# Danio rerio dhdh.1 (Trans-1,2-dihydrobenzene-1,2-diol dehydrogenase)

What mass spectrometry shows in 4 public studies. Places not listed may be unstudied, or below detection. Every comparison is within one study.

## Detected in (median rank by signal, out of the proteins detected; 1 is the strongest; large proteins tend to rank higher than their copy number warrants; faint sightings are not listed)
liver [#460 of 5200 (1 study)]
PAC2 cells [#1400 of 6400 (1 study)]
gastrointestinal tract [#1100 of 1700 (1 study)]
larva [#3600 of 6000 (1 study)]